Polar metabolites in honey bee eggs collected in mid-June versus mid-May from one British Columbia apiary

Eggs were taken from queens in field colonies of a single British Columbia beekeeper on two dates a month apart in 2021, ten young eggs per sample. Polar metabolites were extracted and measured by reversed-phase LC-MS in positive ion mode. Nothing was administered to the colonies; the comparison reflects collection date, which brings changes in forage, weather and colony state.

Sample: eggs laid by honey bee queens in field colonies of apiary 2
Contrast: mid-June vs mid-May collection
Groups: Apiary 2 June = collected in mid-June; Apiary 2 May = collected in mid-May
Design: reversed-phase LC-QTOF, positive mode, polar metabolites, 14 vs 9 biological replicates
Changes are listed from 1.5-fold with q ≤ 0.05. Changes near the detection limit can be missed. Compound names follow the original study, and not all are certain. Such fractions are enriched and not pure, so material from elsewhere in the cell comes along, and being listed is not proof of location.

Of 84 compounds tested, 2 were higher and 1 lower in “Apiary 2 June” than in “Apiary 2 May”.

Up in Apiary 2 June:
Trigonelline; 3×
Stachyose; 2.6×

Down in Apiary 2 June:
S-Methylmethionine; 2.6×

Trigonelline and stachyose rise about threefold, while S-methylmethionine falls. All three are typical plant metabolites, consistent with a change in the pollen and nectar reaching the queen. Date is confounded with everything else that changes over the season, so the shift cannot be pinned to one cause.